Lectin, mannose binding 2 (Lman2) in Cricetulus griseus [G3H177]

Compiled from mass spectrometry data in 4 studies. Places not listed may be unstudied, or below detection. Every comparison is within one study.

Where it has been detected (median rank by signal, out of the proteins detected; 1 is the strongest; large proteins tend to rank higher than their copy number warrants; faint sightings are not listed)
CHO-K1GS cells [no. 200 of 4700 (1 study)]
CHO-K1 cells [no. 510 of 4400 (3 studies, 370 to 780)]
V79 cells [no. 680 of 2200 (1 study)]